**Cbl-b interactome in mouse primary CD4+ T cells after 600 s of TCR stimulation**

CD4+ T cells came from knock-in mice in which endogenous Cbl-b carries a One-Strep tag, and were expanded briefly in culture with IL-2. They were stimulated for 600 seconds by cross-linking anti-CD3 and anti-CD4 antibodies, then the tagged protein was purified on Strep-Tactin beads. Purifications from wild-type cells at the same time point serve as the background control. Cbl-b is an E3 ubiquitin ligase that acts as a negative regulator of T-cell receptor signalling.

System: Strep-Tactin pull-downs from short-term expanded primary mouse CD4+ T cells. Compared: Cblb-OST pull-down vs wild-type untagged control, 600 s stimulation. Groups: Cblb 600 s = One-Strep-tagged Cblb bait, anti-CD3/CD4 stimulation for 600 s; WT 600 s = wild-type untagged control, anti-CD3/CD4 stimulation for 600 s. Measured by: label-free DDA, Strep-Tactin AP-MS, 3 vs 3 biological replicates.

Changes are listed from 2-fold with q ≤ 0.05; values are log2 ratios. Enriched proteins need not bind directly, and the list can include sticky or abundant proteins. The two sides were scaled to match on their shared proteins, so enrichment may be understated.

Of 510 proteins compared, 2 were enriched.

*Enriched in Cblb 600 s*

| Gene | Accession | Description | Log2 ratio | Replicates agreeing |
| --- | --- | --- | --- | --- |
| Cblb | Q3TTA7 | E3 ubiquitin-protein ligase CBL-B | +10.4 | 3/3 |
| Ubash3a | Q3V3E1 | Ubiquitin-associated and SH3 domain-containing protein A | +10.1 | 3/3 |

The bait and UBASH3A (STS-2), a phosphatase known to bind Cbl-family proteins, pass the enrichment threshold at this time point. Enrichment is relative to untagged wild-type pull-downs, so it reflects association with Cbl-b rather than a stimulation-induced change.